# Blvra Biliverdin reductase A, Mus musculus (entries 1 to 202 of 404)

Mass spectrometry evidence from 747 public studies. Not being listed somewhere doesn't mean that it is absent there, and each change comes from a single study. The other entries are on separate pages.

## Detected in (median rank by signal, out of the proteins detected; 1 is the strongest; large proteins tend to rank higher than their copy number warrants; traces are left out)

splenic red pulp macrophages  no. 130 of 6400 (1 study)
alveolar macrophages  no. 150 of 4000 (1 study)
Hoxb8-derived macrophages  no. 190 of 5100 (2 studies, 180 to 200)
IMG microglial cells  no. 270 of 7700 (2 studies, 220 to 330)
RAW264.7 cells (Mus musculus with Streptococcus suis)  no. 170 of 2800 (1 study)
preosteoclasts  no. 260 of 5600 (1 study)
BV-2 cells  no. 340 of 6000 (5 studies, 240 to 740)
macrophages  no. 340 of 5500 (2 studies, 240 to 440)
peritoneal mast cells  no. 320 of 4700 (1 study)
immortalized macrophages  no. 280 of 3400 (2 studies, 200 to 360)
RAW264.7 cells  no. 320 of 3800 (6 studies, 250 to 440)
reticulocytes  no. 240 of 2000 (1 study)
peritoneal macrophages  no. 460 of 6800 (1 study)
cultured microglia  no. 470 of 7000 (1 study)
midbrain  no. 420 of 5100 (1 study)
J774A.1 cells  no. 330 of 3200 (2 studies, 280 to 380)
spinal cord macrophages  no. 540 of 8400 (1 study)
immortalized bone marrow-derived macrophages  no. 410 of 4400 (5 studies, 150 to 1200)
bone marrow-derived macrophages  no. 370 of 3600 (13 studies, middle half 260 to 450)
N9 microglia  no. 500 of 6300 (1 study)
spleen  no. 530 of 6300 (12 studies, middle half 420 to 690)
blood myeloid cells  no. 550 of 6000 (1 study)
gonadal white adipocytes  no. 620 of 7600 (1 study)
Pfa1 embryonic fibroblasts  no. 320 of 1900 (1 study)
lens fiber cells  no. 350 of 2300 (1 study)
dorsal root ganglion macrophages  no. 320 of 1900 (1 study)
microglia  no. 580 of 5600 (10 studies, middle half 460 to 730)
gonadal adipose tissue  no. 630 of 6400 (1 study)
kidney tubules  no. 630 of 6100 (2 studies, 610 to 660)
peritoneal exudate cells  no. 570 of 4700 (1 study)
glomeruli  no. 840 of 9700 (1 study)
abscess interface (Mus musculus with Staphylococcus aureus)  no. 410 of 2200 (1 study)
bone marrow-derived dendritic cells (Mus musculus with Murine coronavirus)  no. 450 of 2600 (1 study)
bone marrow  no. 600 of 4400 (4 studies, 260 to 1100)
nucleus pulposus  no. 600 of 4300 (1 study)
hematopoietic stem cells  no. 660 of 4900 (2 studies, 580 to 740)
natural killer cells  no. 640 of 4600 (2 studies, 490 to 800)
forearm bone  no. 780 of 6400 (1 study)
bone marrow-derived macrophages (Mus musculus with Mycobacterium avium)  no. 450 of 2100 (1 study)
ear dermis  no. 440 of 2000 (1 study)
subcutaneous adipose tissue  no. 780 of 6200 (2 studies, 590 to 980)
kidney  no. 710 of 5100 (27 studies, middle half 600 to 910)
kidney glomerulus  no. 950 of 8800 (1 study)
subcutaneous white adipose tissue  no. 790 of 6100 (3 studies, 660 to 1300)
femur  no. 800 of 6200 (1 study)
thymus  no. 910 of 7800 (3 studies, 680 to 1100)
pelvis  no. 800 of 6100 (1 study)
bone marrow-derived dendritic cells  no. 560 of 2900 (2 studies, 460 to 650)
epididymal white adipose tissue  no. 720 of 4800 (5 studies, 270 to 1100)
B16-F10 cells  no. 900 of 7400 (1 study)
mast cells  no. 870 of 6600 (1 study)
visceral adipose tissue  no. 860 of 6300 (2 studies, 550 to 1200)
neuroblastoma tumor  no. 1000 of 8200 (2 studies, 880 to 1100)
CD4+ T cells  no. 860 of 6100 (9 studies, middle half 800 to 970)
kidney (Mus musculus with Mouse kidney parvovirus)  no. 510 of 2100 (1 study)
ventral tegmental area  no. 640 of 3200 (1 study)
lymph node T cells  no. 990 of 7000 (1 study)
mini-oocytes  no. 920 of 6000 (1 study)
peripheral nerve  no. 650 of 2900 (1 study)
quadriceps muscle  no. 680 of 3100 (3 studies, 510 to 1300)
back skin dermis  no. 530 of 1900 (1 study)
iKras PDAC cells  no. 900 of 5100 (1 study)
bEnd.3 cells  no. 920 of 5300 (2 studies, 890 to 950)
pancreatic cancer organoids  no. 900 of 5100 (1 study)
thoracic aorta  no. 1100 of 7900 (1 study)
BMA3.1A7 cells  no. 940 of 5500 (1 study)
kidney cortex  no. 530 of 1700 (2 studies, 480 to 580)
paw skin  no. 1100 of 6900 (2 studies, 960 to 1200)
naive CD4+ T cells  no. 760 of 3500 (4 studies, 690 to 1100)
calvaria  no. 880 of 4600 (1 study)
forebrain  no. 900 of 4700 (2 studies, 780 to 1000)
lung neutrophils  no. 840 of 4000 (2 studies, 730 to 940)
large intestine  no. 1100 of 7300 (1 study)
brown adipose tissue  no. 880 of 4300 (11 studies, middle half 750 to 1100)
tenocytes  no. 1100 of 6200 (1 study)
C2C12 cells  no. 1100 of 6100 (2 studies, 1000 to 1100)
rectus femoris muscle  no. 700 of 2700 (1 study)
pancreatic epithelial cells  no. 1000 of 5400 (1 study)
CLU177 cells  no. 880 of 4100 (1 study)
CD8+ T cells  no. 1100 of 6500 (15 studies, middle half 950 to 1300)
thalamus  no. 990 of 5200 (2 studies, 670 to 1300)
adipose tissue  no. 1100 of 6500 (1 study)
right atrium  no. 1000 of 5500 (2 studies, 990 to 1100)
small cell lung cancer cells  no. 1100 of 5700 (1 study)
J774A.1 cells (Mus musculus with Mycobacterium smegmatis)  no. 290 of 430 (1 study)
liver endothelial cells  no. 900 of 4100 (1 study)
liver sinusoidal endothelial cells  no. 1100 of 6500 (1 study)
kidney abscess (Mus musculus with Staphylococcus aureus)  no. 650 of 2100 (1 study)
left atrium  no. 1000 of 5300 (2 studies, 960 to 1100)
aorta  no. 860 of 3600 (5 studies, 760 to 1000)
marginal zone B cells  no. 1000 of 4900 (1 study)
splenic marginal zone B cells  no. 1000 of 4900 (1 study)
AML cells  no. 1100 of 5600 (1 study)
naive CD8+ T cells  no. 1000 of 4700 (2 studies)
soleus muscle  no. 980 of 4200 (7 studies, 500 to 1200)
synovial fluid  no. 670 of 2000 (1 study)
lung tumor  no. 1100 of 5000 (2 studies, 1000 to 1100)
diaphragm  no. 1200 of 6100 (1 study)
fetal liver HSPCs  no. 940 of 3800 (1 study)
γδT17 cells  no. 1200 of 6100 (1 study)
cytotoxic T cells  no. 1200 of 6600 (5 studies, 870 to 1500)
activated B cells  no. 1400 of 7800 (2 studies, 1200 to 1500)
lung  no. 1100 of 5000 (21 studies, middle half 910 to 1400)
gastrocnemius muscle  no. 860 of 3100 (6 studies, 410 to 1400)
leukemia stem cells  no. 1200 of 6100 (2 studies, 860 to 1600)
liver-recruited macrophages  no. 1100 of 4600 (1 study)
ventral mesencephalon  no. 600 of 1500 (1 study)
submandibular gland  no. 980 of 3900 (1 study)
lung adenocarcinoma cells  no. 1200 of 5500 (1 study)
AML12 cells  no. 1000 of 4100 (3 studies, 1000 to 1600)
muscle  no. 940 of 3500 (2 studies, 750 to 1100)
jejunum  no. 1200 of 5400 (3 studies, 1100 to 1200)
B16 cells  no. 1200 of 5600 (1 study)
stomach  no. 1400 of 7700 (3 studies, 980 to 1700)
NIH-3T3 cells  no. 1000 of 4300 (9 studies, middle half 850 to 1500)
sciatic nerve  no. 1200 of 5500 (6 studies, 670 to 2000)
spinal cord  no. 920 of 3300 (5 studies, 560 to 1300)
neural retina  no. 1300 of 6200 (2 studies)
hypothalamus  no. 1100 of 5000 (8 studies, middle half 810 to 1300)
cancer-associated fibroblasts  no. 1200 of 5500 (1 study)
glomerulus  no. 1100 of 4200 (5 studies, 570 to 1500)
embryonic fibroblasts  no. 1200 of 5500 (23 studies, middle half 1100 to 1400)
Pfa1 cells  no. 1000 of 4100 (1 study)
T cells  no. 1200 of 5100 (4 studies, 740 to 1500)
cardiac endothelial cells  no. 760 of 2100 (1 study)
astrocytes  no. 1400 of 6800 (2 studies, 960 to 1800)
small intestine  no. 1300 of 6000 (2 studies)
ovary  no. 1400 of 6900 (2 studies, 1000 to 1700)
Th2 cells  no. 1400 of 7200 (2 studies, 1100 to 1700)
activated CD4+ T cells  no. 1100 of 4600 (2 studies, 800 to 1500)
MEF cells  no. 1200 of 5100 (1 study)
brainstem  no. 1200 of 5000 (2 studies, 840 to 1500)
skin fibroblasts  no. 1300 of 5400 (1 study)
medial forebrain bundle  no. 660 of 1500 (1 study)
osteoclasts  no. 1000 of 3400 (1 study)
spleen B cells  no. 1300 of 5900 (2 studies, 1300 to 1400)
right ventricle  no. 1200 of 4800 (4 studies, 990 to 1300)
spleen T cells  no. 1000 of 3300 (1 study)
skeletal muscle  no. 1000 of 3500 (14 studies, middle half 900 to 1200)
Ba/F3 cells  no. 1200 of 4900 (3 studies, 1200 to 1400)
Paneth cells (Mus musculus with Salmonella enterica)  no. 1200 of 4600 (1 study)
cortex  no. 1100 of 4200 (3 studies, 800 to 1300)
caudate putamen  no. 670 of 1500 (1 study)
pancreatic cancer cells  no. 1500 of 7100 (1 study)
testis  no. 1300 of 5200 (9 studies, middle half 980 to 1500)
tendon  no. 970 of 3000 (2 studies, 720 to 1200)
pericytes  no. 1300 of 5000 (1 study)
ascites  no. 680 of 1500 (2 studies, 290 to 1100)
left ventricle  no. 1200 of 4700 (6 studies, 1100 to 1300)
pancreas  no. 1200 of 4800 (4 studies, 510 to 1700)
glomerular endothelial cells  no. 1100 of 4000 (1 study)
splenic CD4+ T cells  no. 740 of 1700 (1 study)
T-cell blasts  no. 1200 of 4100 (1 study)
prefrontal cortex  no. 1400 of 5600 (4 studies, 1100 to 1600)
muscle stem cells  no. 1400 of 5900 (2 studies, 1300 to 1500)
pancreatic islets  no. 1400 of 5900 (5 studies, 750 to 1900)
LLC cells  no. 1300 of 5500 (1 study)
colon (Mus musculus with Citrobacter rodentium)  no. 1300 of 4700 (1 study)
corpus callosum  no. 1300 of 5100 (2 studies, 1200 to 1400)
bone marrow inflammatory monocytes  no. 1500 of 6700 (1 study)
gastric epithelial cells  no. 1200 of 4400 (1 study)
sublingual gland  no. 1200 of 3900 (1 study)
liver  no. 1300 of 4800 (86 studies, middle half 1100 to 1500)
ileum  no. 1500 of 6100 (1 study)
distal colon  no. 1400 of 6000 (1 study)
aortic arch  no. 820 of 1900 (2 studies, 720 to 920)
Paneth cells  no. 1300 of 4600 (1 study)
3T3-L1 adipocytes  no. 1000 of 3000 (1 study)
brain  no. 1300 of 4700 (44 studies, middle half 1100 to 1600)
retina  no. 1200 of 3800 (14 studies, middle half 880 to 1500)
Th17 cells  no. 1300 of 4600 (2 studies, 900 to 1700)
activated T cells  no. 900 of 2300 (1 study)
triceps brachii muscle  no. 850 of 2000 (1 study)
cardiomyocytes  no. 1200 of 3900 (2 studies, 840 to 1600)
Hoxb8-derived neutrophils  no. 1200 of 3900 (1 study)
alveolar type 2 cells  no. 1200 of 3700 (1 study)
small mesenteric artery  no. 640 of 1100 (1 study)
cerebellum  no. 1200 of 3600 (11 studies, middle half 890 to 1300)
blood basophils  no. 1200 of 3700 (1 study)
lung fibroblasts  no. 1600 of 7100 (1 study)
striatum  no. 1500 of 5400 (8 studies, middle half 1000 to 1600)
heart left ventricle  no. 1100 of 2900 (7 studies, 520 to 2200)
inhibitory forebrain neurons  no. 1200 of 3800 (1 study)
colon  no. 1100 of 3300 (12 studies, middle half 1100 to 1200)
heart  no. 1300 of 4000 (30 studies, middle half 1000 to 1400)
MutuDC cells  no. 1600 of 6400 (1 study)
cecum  no. 1300 of 4200 (1 study)
tibialis anterior muscle  no. 890 of 2000 (3 studies, 880 to 1100)
blood progenitor cells  no. 1800 of 8300 (1 study)
proximal colon  no. 1600 of 5900 (1 study)
podocytes  no. 1500 of 5500 (2 studies, 1400 to 1500)
lineage-negative bone marrow cells  no. 1300 of 4000 (1 study)
lens  no. 1100 of 3100 (2 studies, 880 to 1400)
hematopoietic progenitor cells  no. 1600 of 6600 (1 study)
reprogrammed hepatocytes  no. 1300 of 3800 (1 study)
activated splenocytes  no. 1500 of 5000 (1 study)
cerebral cortex  no. 1400 of 4800 (12 studies, middle half 1100 to 1600)
B cells  no. 1600 of 6000 (3 studies, 1100 to 2100)
MPC3 cells  no. 1000 of 2500 (1 study)
bone marrow neutrophils  no. 1300 of 3700 (4 studies, 440 to 1600)
Hoxb8 progenitor cells  no. 1400 of 4800 (1 study)
late 2-cell embryo  no. 1500 of 5200 (2 studies, 1300 to 1700)